XP_017277107.1, trifunctional enzyme subunit alpha, mitochondrial, Kryptolebias marmoratus

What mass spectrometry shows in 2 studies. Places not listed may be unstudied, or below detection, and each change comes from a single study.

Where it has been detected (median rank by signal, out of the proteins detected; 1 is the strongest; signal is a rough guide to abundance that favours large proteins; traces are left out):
- liver — rank 110 of 800 (1 study)
- brain — rank 280 of 810 (1 study)
- forebrain — rank 600 of 1200 (1 study)